# Plasma lipids and bile acids in male Dp16 Down syndrome model mice compared with wild-type mice

The Dp16 mouse models Down syndrome through a duplication of the chromosome 16 region that matches much of human chromosome 21, so genes in that region are present in three copies. Plasma from adult male Dp16 mice and wild-type males was analysed by targeted negative-mode LC-MS. The panel covers free fatty acids, bile acids, lysophosphatidic acids and eicosanoids. People with Down syndrome show raised circulating bile acids and signs of altered liver metabolism.

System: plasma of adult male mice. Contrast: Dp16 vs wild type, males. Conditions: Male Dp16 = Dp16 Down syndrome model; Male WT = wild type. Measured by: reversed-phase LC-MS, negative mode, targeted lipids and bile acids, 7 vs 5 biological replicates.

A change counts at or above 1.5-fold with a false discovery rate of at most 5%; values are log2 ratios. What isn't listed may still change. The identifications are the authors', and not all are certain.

Of 44 compounds compared, 8 were higher and 5 lower in “Male Dp16” than in “Male WT”.

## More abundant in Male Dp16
• Tauromuricholic acid — +7.1, q=1e-07
• Taurocholic acid — +6.7, q=2e-08
• Tauroursodeoxycholic acid — +5.7, q=3e-07
• Taurochenodeoxycholic acid — +4.6, q=3e-07
• Glycocholic acid — +4.6, q=0.002
• Muricholic acid — +4.6, q=0.0003
• Taurodeoxycholic acid — +4.5, q=3e-07
• Cholic acid — +4.5, q=0.001

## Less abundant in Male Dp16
• EPA — -1.5, q=0.01
• Dihomo-gamma-linolenic acid — -1.4, q=0.03
• Oleic acid — -1.1, q=0.04
• Palmitoleic acid — -1.0, q=0.04
• Palmitic acid — -0.8, q=0.04

The largest rises are in bile acids, dominated by taurine conjugates such as tauromuricholic and taurocholic acid, along with glycine-conjugated glycocholic acid and unconjugated cholic and muricholic acid. This points to altered hepatic bile acid handling. Several long-chain free fatty acids, including EPA, dihomo-gamma-linolenic, oleic and palmitic acid, are modestly lower.